# der GTPase Der in Bacillus subtilis [P50743]

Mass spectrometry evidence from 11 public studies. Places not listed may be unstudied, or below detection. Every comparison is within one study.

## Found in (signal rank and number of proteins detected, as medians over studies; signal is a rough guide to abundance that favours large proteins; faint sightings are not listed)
spores and germinating cells  rank 210 of 1500 (1 study)
cultured cells  rank 390 of 1700 (8 studies, middle half 350 to 500)
spores  rank 350 of 1300 (1 study)
pellicle biofilm  rank 540 of 2500 (1 study)

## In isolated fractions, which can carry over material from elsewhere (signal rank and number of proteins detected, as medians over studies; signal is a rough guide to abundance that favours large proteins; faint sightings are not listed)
cultured cells, soluble fraction  rank 300 of 1700 (1 study)

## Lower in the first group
Bacillus subtilis PY79 cells with clean deletion of rsbRA-rsbS and all other stressosome components; 3% ethanol (60 min) vs untreated, in stressosome deletion strain: 1.5x (n=3)
Bacillus subtilis PY79 cells with stop codons in rsbRA and rsbS and deletion of other stressosome components; 3% ethanol (60 min) vs untreated, in rsbRA/rsbS stop-codon strain: 1.7x (n=3)
pellicle biofilm of Bacillus subtilis NCIB 3610; 32 h vs 8 h of biofilm growth: 1.6x (n=3)